**Hypoxia-responsive family protein (At5g27760), Arabidopsis thaliana**

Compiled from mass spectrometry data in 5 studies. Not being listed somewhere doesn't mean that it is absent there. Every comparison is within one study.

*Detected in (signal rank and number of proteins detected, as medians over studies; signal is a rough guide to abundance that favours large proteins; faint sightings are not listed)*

- whole plant: no. 3300 of 8500 (2 studies, 2200 to 4300)
- cell suspension culture: no. 3200 of 4800 (1 study)

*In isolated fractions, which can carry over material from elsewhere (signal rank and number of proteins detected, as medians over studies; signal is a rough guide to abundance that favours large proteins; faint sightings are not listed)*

- root, plasma membrane: no. 1100 of 4800 (1 study)

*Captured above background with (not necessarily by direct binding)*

- streptavidin pull-downs of mitochondria from Arabidopsis thaliana root cell cultures | MTF BirA mitochondrial pull-down vs wild-type control pull-down | 2.9-fold (n=3)
- mRACE affinity purifications from Arabidopsis thaliana root cultures | mRACE pull-down of MTF-labelled mitochondria vs wild-type negative control, root cultures | 3.1-fold (n=3)